**Bos taurus TGFB2 – Transforming growth factor beta-2 proprotein [P21214]**

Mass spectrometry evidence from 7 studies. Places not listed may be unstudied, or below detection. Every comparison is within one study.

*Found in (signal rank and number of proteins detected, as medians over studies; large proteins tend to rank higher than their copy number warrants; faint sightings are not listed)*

* milk (Bos mutus with Bos taurus) [rank 250 of 410 (1 study)]
* milk [rank 260 of 410 (2 studies, 250 to 260)]
* cottage cheese (microbial community with Bos taurus) [rank 380 of 700 (1 study)]
* yogurt (microbial community with Bos taurus) [rank 350 of 580 (1 study)]
* vitreous humor [rank 560 of 1200 (1 study)]
* Brie cheese (microbial community with Bos taurus) [rank 870 of 1400 (1 study)]
* granulosa cells [rank 2300 of 4100 (1 study)]

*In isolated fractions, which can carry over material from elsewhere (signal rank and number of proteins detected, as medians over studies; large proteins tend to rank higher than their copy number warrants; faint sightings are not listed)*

* ovarian cortex, decellularized extracellular matrix [rank 270 of 1900 (1 study)]
* ovarian medulla, decellularized extracellular matrix [rank 610 of 2200 (1 study)]

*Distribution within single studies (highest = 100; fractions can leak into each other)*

* ovarian cortex decellularized extracellular matrix 100, ovarian medulla decellularized extracellular matrix 29, oviduct decellularized extracellular matrix 3

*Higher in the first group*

* culture medium of knee articular cartilage explants from 1-2-week-old calves; injury plus cytokines vs untreated: 2.7x (n=3)
* primary bovine myoblast lines derived from skeletal muscle and expanded in culture; conventional differentiation medium vs undifferentiated myoblasts in myoblast medium: 2.4x (n=2)

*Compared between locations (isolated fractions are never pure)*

* Bos taurus decellularized extracellular matrix; ovarian cortex vs ovarian medulla: 2.5x higher (n=10)